**A0A0D9SDT2 ATP synthase peripheral stalk subunit OSCP, mitochondrial in Chlorocebus sabaeus**

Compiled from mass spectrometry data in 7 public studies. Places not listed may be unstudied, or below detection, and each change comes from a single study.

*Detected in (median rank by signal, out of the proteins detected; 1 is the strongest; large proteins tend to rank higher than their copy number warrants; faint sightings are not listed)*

- COS-7 cells: #110 of 7900 (1 study)
- Vero E6 cells (Chlorocebus sabaeus with Severe acute respiratory syndrome coronavirus 2): #340 of 2900 (6 studies, 240 to 2300)
- Vero E6 cells: #2200 of 5100 (2 studies, 1500 to 2800)